At1g23170 – Uncharacterized protein, Arabidopsis thaliana [AT1G23170]

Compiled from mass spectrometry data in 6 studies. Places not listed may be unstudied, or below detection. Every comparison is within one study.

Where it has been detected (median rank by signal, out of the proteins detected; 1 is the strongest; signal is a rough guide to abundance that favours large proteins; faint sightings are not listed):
* root [rank 410 of 7600 (3 studies, 170 to 3400)]
* whole plant [rank 5500 of 10000 (1 study)]

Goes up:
* seeds of Arabidopsis thaliana accession Col-0 | imbibed (48 h) vs after-ripened seeds, monosomal fraction | 7.7x (n=3)

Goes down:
* seeds of Arabidopsis thaliana accession Cvi-0 vs seeds of Arabidopsis thaliana accession Col-0 | Cvi-0 vs Col-0, imbibed seeds, monosomal fraction | 4.5x (n=3)
* seeds of Arabidopsis thaliana accession Cvi-0 vs seeds of Arabidopsis thaliana accession Col-0 | Cvi-0 vs Col-0, imbibed seeds, polysomal fraction | 2.4x (n=3)
* whole seedlings of Arabidopsis thaliana Col-0 grown 3 days in the dark | 24 h white light vs 0 h (etiolated) | 6.4x (n=3)
* whole seedlings of Arabidopsis thaliana Col-0 grown 3 days in the dark | 48 h white light vs 0 h (etiolated) | 3.7x (n=3)
* whole seedlings of Arabidopsis thaliana Col-0 grown 3 days in the dark | 72 h white light vs 0 h (etiolated) | 9x (n=3)
* whole seedlings of Arabidopsis thaliana Col-0 grown 3 days in the dark | 96 h white light vs 0 h (etiolated) | 12x (n=3)